== Saccharomyces cerevisiae Malate synthase 2 (DAL7) ==

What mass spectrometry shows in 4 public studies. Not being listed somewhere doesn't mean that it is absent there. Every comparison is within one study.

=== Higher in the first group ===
Saccharomyces cerevisiae chemostat cultures at dilution rate 0.2 per hour; nitrogen limitation (C/N 30) vs carbon limitation: 18x (n=2)
Saccharomyces cerevisiae chemostat cultures at dilution rate 0.2 per hour; nitrogen limitation (C/N 50) vs carbon limitation: 19x (n=2)
Saccharomyces cerevisiae chemostat cultures at dilution rate 0.2 per hour; nitrogen limitation (C/N 115) vs carbon limitation: 17x (n=2)
Saccharomyces cerevisiae W303-derived yeast cells; pho81 deletion vs wild type, both under phosphate starvation: 5.2x (n=3)
Saccharomyces cerevisiae W303-derived yeast cells; atg13 pho81 double deletion vs wild type, both under phosphate starvation: 5.1x (n=3)
clarified lysate of Saccharomyces cerevisiae BY4742 cells from log-phase culture; desiccated and rehydrated soluble fraction vs total lysate: 2.2x (n=3)

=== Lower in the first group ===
Saccharomyces cerevisiae BY4741 yeast cells; spe1 deletion vs wild type, both under 6 h nitrogen starvation: 2.3x (n=4)